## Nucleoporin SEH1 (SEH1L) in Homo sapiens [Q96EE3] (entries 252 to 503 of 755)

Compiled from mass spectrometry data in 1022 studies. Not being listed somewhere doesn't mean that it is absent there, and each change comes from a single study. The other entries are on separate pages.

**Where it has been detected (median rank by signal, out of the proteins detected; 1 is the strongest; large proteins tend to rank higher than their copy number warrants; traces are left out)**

- monocytes (Homo sapiens with Zika virus); rank 1400 of 2800 (1 study)
- SKOV3-IP1 cells; rank 2100 of 6300 (1 study)
- medulloblastoma; rank 2400 of 7700 (2 studies, 2000 to 2800)
- OVCAR-8 cells; rank 2100 of 6000 (3 studies, 1100 to 2400)
- HEK293 Flp-In cells; rank 2500 of 8400 (1 study)
- PLB-985 cells; rank 2100 of 5900 (1 study)
- microglia; rank 2300 of 7200 (1 study)
- glioblastoma cells; rank 2200 of 6400 (5 studies, 1500 to 3700)
- iPSC-derived cardiomyocyte differentiation culture; rank 1800 of 4400 (1 study)
- HMC3 cells; rank 2400 of 8100 (2 studies, 2400 to 2500)
- skin tumor; rank 2200 of 6500 (1 study)
- Ramos cells; rank 2000 of 5500 (4 studies, 1800 to 3400)
- 22Rv1 cells; rank 2100 of 6000 (5 studies, 1100 to 2400)
- DKFZ-BT66 cells; rank 2100 of 5700 (1 study)
- H9 embryonic stem cells; rank 1800 of 4600 (1 study)
- AML cells; rank 2100 of 5800 (4 studies, 1000 to 2400)
- HCT-15 cells; rank 2000 of 5400 (1 study)
- SIG-M5 cells; rank 2100 of 5800 (1 study)
- placental villi; rank 1600 of 3200 (1 study)
- breast cell lines; rank 1300 of 2300 (1 study)
- A549 cells; rank 2200 of 6400 (23 studies, middle half 1700 to 2600)
- triple-negative breast cancer cells; rank 1300 of 2300 (1 study)
- HT-1080 cells; rank 2000 of 5000 (5 studies, 1600 to 2400)
- GP2d cells; rank 2200 of 6200 (1 study)
- fibroblasts (Homo sapiens with Human betaherpesvirus 5); rank 2300 of 6900 (1 study)
- DKFZ-BT40 cells; rank 2100 of 5600 (1 study)
- MM6 cells; rank 2100 of 5900 (1 study)
- fibroblasts; rank 2300 of 6800 (5 studies, 1300 to 2800)
- KG-1 cells; rank 2200 of 6000 (1 study)
- Ishikawa cells; rank 2000 of 5400 (2 studies, 1900 to 2100)
- UT-7 cells; rank 2100 of 5900 (1 study)
- NBL-S cells; rank 1700 of 3900 (1 study)
- Calu-3 cells; rank 2400 of 7400 (2 studies, 1500 to 3300)
- CuFi-5 cells; rank 1700 of 3700 (1 study)
- 2102Ep cells; rank 1600 of 3200 (1 study)
- ML-2 cells; rank 2100 of 5800 (1 study)
- SaOS-2 cells; rank 2300 of 7000 (1 study)
- HEK293T cells; rank 2100 of 5500 (40 studies, middle half 1500 to 2500)
- jejunal enterocytes; rank 2200 of 6200 (1 study)
- A549-ACE2 cells (Homo sapiens with Severe acute respiratory syndrome coronavirus 2); rank 2100 of 5700 (3 studies, 1400 to 2300)
- iPSC-derived cardioids; rank 1900 of 4600 (1 study)
- A549-ACE2 cells; rank 2100 of 5700 (3 studies, 1400 to 2500)
- urothelial tumor cells; rank 1700 of 3700 (1 study)
- H292 cells; rank 1200 of 1700 (1 study)
- LM2 cells; rank 2400 of 7400 (1 study)
- COR-L24 cells; rank 2600 of 8500 (1 study)
- H1688 cells; rank 1300 of 2200 (1 study)
- neural stem cells; rank 2600 of 8400 (2 studies, 2200 to 3000)
- imBMEP-A cells; rank 1700 of 3500 (1 study)
- placental villi (Homo sapiens with Zika virus); rank 1600 of 3200 (1 study)
- NCI-H2030 cells; rank 2100 of 5600 (2 studies, 2000 to 2200)
- pericytes (Homo sapiens with Human immunodeficiency virus 1 with Severe acute respiratory syndrome coronavirus 2); rank 2300 of 6500 (1 study)
- MV4-11 cells; rank 2300 of 6300 (6 studies, 1400 to 2800)
- urothelial tumoroids; rank 1800 of 3800 (1 study)
- Caco-2 cells; rank 2100 of 5200 (5 studies, 1600 to 3300)
- SUM159PT cells; rank 2100 of 5600 (5 studies, 680 to 3000)
- OCI-AML5 cells; rank 2200 of 5900 (1 study)
- RS4;11 cells; rank 2200 of 5800 (1 study)
- MCF-7 cells; rank 2100 of 5400 (25 studies, middle half 1800 to 2700)
- MM.1S cells; rank 2200 of 5600 (8 studies, middle half 2100 to 2200)
- KM12L4a cells; rank 2200 of 5600 (1 study)
- T47D cells; rank 2100 of 5200 (6 studies, 1900 to 3100)
- sperm; rank 2000 of 5000 (4 studies, 1900 to 2200)
- SK-MEL-239 cells; rank 2000 of 4700 (1 study)
- Huh7 xenograft tumor (Homo sapiens with Mus musculus); rank 1900 of 4400 (1 study)
- THP-1 cells; rank 2000 of 5000 (16 studies, middle half 1900 to 2400)
- CHLA-266 cells; rank 1500 of 2700 (1 study)
- foreskin fibroblasts; rank 2100 of 5100 (2 studies, 1900 to 2200)
- 3D bone model; rank 1700 of 3300 (1 study)
- ARPE-19 cells; rank 2400 of 6600 (2 studies, 1600 to 3100)
- hTERT RPE-1 cells; rank 2600 of 7800 (2 studies, 1700 to 3500)
- SW48 cells; rank 1700 of 3400 (1 study)
- astrocytes; rank 1800 of 4000 (3 studies, 1400 to 2100)
- MD55A3 cells; rank 2600 of 7700 (1 study)
- CD8+ T cells; rank 1500 of 2600 (1 study)
- SW1463 cells; rank 2700 of 8600 (1 study)
- bone marrow mesenchymal progenitor cells; rank 1700 of 3500 (1 study)
- amniotic fluid cells; rank 1500 of 2700 (1 study)
- pancreatic stellate cells; rank 1900 of 4200 (1 study)
- BE(2)-C cells; rank 2200 of 5400 (2 studies, 2000 to 2400)
- gastric cancer cell lines; rank 2600 of 7500 (1 study)
- ES-2 cells; rank 2100 of 4800 (1 study)
- NCI-H1650 cells; rank 1700 of 3300 (1 study)
- A375 cells; rank 2300 of 6000 (11 studies, middle half 2100 to 2800)
- A549 cells (Homo sapiens with Influenza B virus); rank 2200 of 5300 (1 study)
- VCaP cells; rank 2300 of 6300 (2 studies, 2100 to 2600)
- AC16 cells (Homo sapiens with Severe acute respiratory syndrome coronavirus 2); rank 2000 of 4400 (1 study)
- PNT1A cells; rank 2200 of 5300 (1 study)
- OKF6/TERT1 cells; rank 1900 of 4100 (1 study)
- myospheres; rank 1500 of 2500 (1 study)
- RPMI-8226 cells; rank 2300 of 6200 (2 studies, 2300 to 2400)
- EOL-1 cells; rank 2300 of 5900 (1 study)
- LN-229 cells; rank 1600 of 2900 (1 study)
- bone marrow leukemic blasts; rank 1400 of 2200 (1 study)
- liver sinusoidal endothelial cells; rank 2500 of 6800 (1 study)
- meibomian gland carcinoma cells; rank 1800 of 3800 (1 study)
- pancreatic neuroendocrine neoplasm; rank 2500 of 7000 (1 study)
- 143B cells; rank 2000 of 4500 (1 study)
- NCI-H838 cells; rank 1700 of 3100 (1 study)
- BT-474 cells; rank 2300 of 5800 (4 studies, 1700 to 3100)
- SK-MEL-147 cells; rank 2700 of 8000 (1 study)
- T24 cells; rank 2300 of 5700 (3 studies, 410 to 2600)
- PL-21 cells; rank 2300 of 5700 (1 study)
- NCI-H23 cells; rank 2300 of 6100 (2 studies, 2000 to 2700)
- MOLM-13 cells; rank 2100 of 4800 (4 studies, 730 to 2500)
- mesenchymal stem cells; rank 2400 of 6300 (3 studies, 2200 to 2400)
- A549-ACE2 cells (Homo sapiens with Severe acute respiratory syndrome-related coronavirus); rank 2300 of 5700 (1 study)
- UMRC-2 cells; rank 1500 of 2400 (1 study)
- stem cell-derived cerebral organoids; rank 2200 of 5600 (1 study)
- keratinocytes; rank 1900 of 4100 (4 studies, 1400 to 2500)
- tumor; rank 2400 of 6200 (1 study)
- Panc 10.05 cells; rank 2200 of 5500 (1 study)
- tonsil; rank 2100 of 5000 (1 study)
- pericytes (Homo sapiens with Severe acute respiratory syndrome coronavirus 2); rank 2400 of 6500 (1 study)
- induced neurons; rank 2500 of 6700 (4 studies, 2000 to 3300)
- HepG2 cells; rank 2400 of 6200 (19 studies, middle half 1900 to 2700)
- U-87 MG cells; rank 2600 of 7400 (3 studies, 1500 to 2800)
- SK-HEP-1 cells; rank 1800 of 3600 (1 study)
- metastatic pancreatic ductal adenocarcinoma tumor; rank 2500 of 7000 (1 study)
- IGROV1 cells; rank 2200 of 5200 (1 study)
- pleura; rank 2300 of 5500 (1 study)
- ovarian tumor; rank 2600 of 7300 (3 studies, 2100 to 3200)
- MAST109 cells; rank 2900 of 8700 (1 study)
- iPS cells; rank 1900 of 3800 (4 studies, 1600 to 2000)
- HSC-6 cells; rank 1700 of 3200 (1 study)
- BT40 cells; rank 2100 of 4600 (1 study)
- Caki-1 cells; rank 1800 of 3400 (1 study)
- NCI-H1975 cells; rank 2300 of 5500 (2 studies, 1800 to 2800)
- patient-derived glioblastoma cells; rank 2000 of 4100 (1 study)
- SD-1 cells; rank 2300 of 5700 (1 study)
- WM-266-4 cells; rank 1500 of 2500 (1 study)
- SNU-387 cells; rank 2400 of 6300 (2 studies, 1900 to 3000)
- Huh-7 Lunet cells; rank 1600 of 2700 (1 study)
- Mast97 cells; rank 2900 of 8700 (1 study)
- Panc-1 cells; rank 2500 of 6600 (5 studies, 2000 to 3600)
- medulloblastoma tumor; rank 2800 of 8300 (1 study)
- DU145 cells; rank 2400 of 6200 (2 studies, 2000 to 2900)
- KM12 cells; rank 2500 of 6700 (1 study)
- iPSC-derived podocytes; rank 1800 of 3400 (1 study)
- OCI-AML3 cells; rank 2000 of 4300 (3 studies, 1700 to 2200)
- HK-2 cells (Homo sapiens with Severe acute respiratory syndrome coronavirus 2); rank 2000 of 4300 (1 study)
- teratoma; rank 1800 of 3400 (1 study)
- jejunal mucosa; rank 2500 of 6400 (1 study)
- SK-N-BE(2) cells; rank 2500 of 6600 (2 studies, 1600 to 3400)
- EA.hy926 cells; rank 2800 of 7900 (2 studies, 2500 to 3100)
- H441 cells; rank 2800 of 7700 (2 studies, 2500 to 3000)
- T cells; rank 2000 of 4000 (5 studies, 340 to 2400)
- monocyte-derived macrophages; rank 2400 of 5700 (6 studies, 2100 to 3000)
- NB4 cells; rank 2200 of 4900 (2 studies, 2100 to 2300)
- SKM-1 cells; rank 2500 of 6000 (1 study)
- skin organoid epidermis; rank 2700 of 7100 (1 study)
- OCI-AML2 cells; rank 2300 of 5200 (2 studies)
- cancer cell lines; rank 2600 of 6900 (2 studies, 2300 to 3000)
- kidney; rank 2100 of 4200 (4 studies, 1500 to 3000)
- skin fibroblasts; rank 2100 of 4500 (6 studies, 1500 to 4600)
- intermediate monocytes; rank 2000 of 4100 (1 study)
- Hs 578T cells; rank 2400 of 5600 (2 studies, 1900 to 2800)
- ME-1 cells; rank 2400 of 5800 (1 study)
- KG-1a cells; rank 2500 of 6000 (1 study)
- H226 cells; rank 1800 of 3100 (1 study)
- JHOC-5 cells; rank 2700 of 6900 (2 studies, 2500 to 2900)
- WPMY-1 cells; rank 1800 of 3100 (1 study)
- liver metastasis; rank 2700 of 7000 (1 study)
- KM12SM cells; rank 2600 of 6700 (1 study)
- SET-2 cells; rank 2500 of 5900 (1 study)
- dental pulp stem cells; rank 2100 of 4400 (1 study)
- H4 neuroglioma cells; rank 1900 of 3500 (1 study)
- A-498 cells; rank 2400 of 5300 (2 studies, 2100 to 2600)
- OCI cells; rank 1700 of 2900 (1 study)
- craniopharyngioma; rank 1900 of 3600 (1 study)
- HFF-1 cells; rank 2400 of 5400 (3 studies, 2400 to 2800)
- cartilage chondrocytes; rank 1800 of 3100 (1 study)
- hepatic stellate cells; rank 2600 of 6400 (1 study)
- A431/CCKBR cells; rank 1900 of 3500 (1 study)
- RPTEC/TERT1 cells; rank 1900 of 3300 (2 studies, 1800 to 2000)
- kidney organoids; rank 2100 of 4200 (1 study)
- liver spheroids; rank 2500 of 5900 (1 study)
- olfactory mucosa; rank 1900 of 3300 (1 study)
- TT cells; rank 2900 of 8100 (1 study)
- DLD-1 cells; rank 2000 of 3800 (9 studies, middle half 1900 to 2300)
- regulatory T cells; rank 1800 of 3100 (1 study)
- low-density neutrophils; rank 1800 of 3100 (1 study)
- LP-1 cells; rank 3000 of 8100 (1 study)
- placenta; rank 1700 of 2500 (1 study)
- skeletal muscle myotubes; rank 1900 of 3400 (2 studies, 1700 to 2200)
- 92-1 cells; rank 1800 of 2900 (1 study)
- hESC-derived organoids; rank 2800 of 7200 (1 study)
- cancer-associated fibroblasts; rank 2700 of 6700 (2 studies, 2400 to 3100)
- UPMD2 cells; rank 1900 of 3200 (1 study)
- MCF10A cells; rank 2700 of 6800 (6 studies, 1900 to 3000)
- conventional CD4+ T cells; rank 1800 of 3000 (1 study)
- OMM2.3 cells; rank 1900 of 3300 (1 study)
- epithelial cells; rank 1800 of 2900 (1 study)
- iPSC-derived cortical neurons; rank 2500 of 5500 (2 studies, 2200 to 2700)
- LX-2 cells; rank 2900 of 7300 (2 studies, 2600 to 3100)
- AC16 cells; rank 2700 of 6500 (2 studies, 2400 to 3000)
- HFE145 cells; rank 1600 of 2400 (1 study)
- brainstem organoids; rank 1800 of 3000 (1 study)
- colon mucosa; rank 2300 of 4900 (1 study)
- RC-K8 cells; rank 3000 of 7800 (1 study)
- KCNR cells; rank 3100 of 8700 (1 study)
- KURAMOCHI cells; rank 2400 of 5100 (1 study)
- RD cells (Homo sapiens with Enterovirus A71); rank 1700 of 2600 (1 study)
- HFF-1 cells (Homo sapiens with Human betaherpesvirus 5); rank 2400 of 5100 (1 study)
- CD3+ T cells; rank 1900 of 3100 (1 study)
- neural stem cell spheroids; rank 1700 of 2600 (1 study)
- adrenal gland; rank 2800 of 6900 (2 studies, 2700 to 2900)
- Caki-2 cells; rank 1900 of 3300 (1 study)
- prefrontal cortex; rank 3100 of 8500 (1 study)
- SCC-25 cells; rank 1900 of 3300 (1 study)
- 451Lu cells; rank 2100 of 4000 (1 study)
- ACHN cells; rank 2000 of 3400 (1 study)
- CaOV3 cells; rank 2400 of 5000 (1 study)
- differentiated neural progenitor cells; rank 2600 of 5900 (1 study)
- dentate gyrus; rank 2400 of 4900 (1 study)
- OVSAHO cells; rank 2400 of 5000 (1 study)
- breast tumor; rank 2300 of 4600 (5 studies, 1800 to 3400)
- MDA-MB-231-LM2 cells; rank 2600 of 5600 (1 study)
- A549 cells (Homo sapiens with Severe acute respiratory syndrome coronavirus 2); rank 2300 of 4500 (3 studies, 1700 to 3000)
- lung tumor; rank 2600 of 5700 (4 studies, 1800 to 4100)
- melanoma; rank 3000 of 7300 (3 studies, 1700 to 3900)
- cytotrophoblast progenitor cells; rank 1900 of 2900 (1 study)
- blastocyst; rank 2600 of 5800 (1 study)
- iPSC-derived myoblasts; rank 2600 of 5700 (1 study)
- KM12C cells; rank 2900 of 6800 (1 study)
- aortic smooth muscle cells; rank 2500 of 5300 (1 study)
- Ewing sarcoma xenograft tumors (Homo sapiens with Mus musculus); rank 2600 of 5600 (1 study)
- LGG275 astrocytoma cells; rank 2600 of 5300 (1 study)
- testis; rank 2700 of 5700 (1 study)
- iPSC-derived midbrain dopaminergic neurons; rank 2900 of 6800 (2 studies, 2500 to 3200)
- NCH82 cells; rank 1800 of 2600 (1 study)
- hepatocytes; rank 2400 of 4800 (4 studies, 2200 to 2700)
- articular chondrocytes; rank 3000 of 7200 (1 study)
- HUVEC; rank 3100 of 7500 (4 studies, 2300 to 3200)
- iPSC-derived endothelial cells; rank 2900 of 6700 (1 study)
- AGS cells; rank 2600 of 5300 (3 studies, 2500 to 2800)
- frontal lobe; rank 1900 of 3000 (1 study)
- anterior lens capsule; rank 2600 of 5500 (1 study)
- skin mast cells; rank 1900 of 2900 (1 study)
- RPE1 cells; rank 2200 of 3800 (4 studies, 1400 to 2600)
- CD8+ T cell clones; rank 1900 of 2800 (1 study)
- DAOY cells; rank 2800 of 5900 (2 studies, 2700 to 2800)
- circulating osteoprogenitor cells; rank 1900 of 2900 (1 study)
- blood neutrophils; rank 2400 of 4400 (4 studies, 1800 to 2700)
- cardiac organoids; rank 2600 of 5200 (2 studies)
- pelvis; rank 2700 of 5400 (1 study)
- iPSC-derived cardiomyocytes; rank 2900 of 6200 (5 studies, 1400 to 3500)
- mammary epithelial and breast cancer cell lines; rank 2400 of 4300 (1 study)
- cortical organoids; rank 2500 of 4900 (4 studies, 1500 to 3000)
- adipose-derived stem cells; rank 2000 of 3100 (1 study)
- glioblastoma primary cells; rank 2100 of 3200 (1 study)
- stem cell-derived cardiomyocyte aggregates; rank 2300 of 4000 (1 study)